# Pseudomonas aeruginosa smpB – SsrA-binding protein [Q9HV40]

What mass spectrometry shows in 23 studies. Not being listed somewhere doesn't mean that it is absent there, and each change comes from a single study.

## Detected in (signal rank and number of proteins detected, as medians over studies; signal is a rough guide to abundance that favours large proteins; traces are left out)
cultured cells (Pseudomonas aeruginosa with Pseudomonas phage phiKZ); rank 660 of 3000 (2 studies, 370 to 950)
intracellular in epithelial cells (Pseudomonas aeruginosa with Homo sapiens); rank 1100 of 4200 (1 study)
cultured cells (Pseudomonas aeruginosa with Pseudomonas phage WCHPA-P1); rank 1200 of 3400 (1 study)
cultured cells; rank 1300 of 2700 (17 studies, middle half 1000 to 1600)

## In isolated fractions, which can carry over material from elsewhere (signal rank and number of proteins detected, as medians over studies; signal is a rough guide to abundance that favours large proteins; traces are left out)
cultured cells, extracellular vesicles; rank 410 of 1800 (1 study)
cultured cells, soluble fraction; rank 530 of 2200 (1 study)
cultured cells, membranes; rank 860 of 3600 (1 study)

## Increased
3 h vs 1 h of growth — Pseudomonas aeruginosa PA14 liquid cultures — 3× (n=4)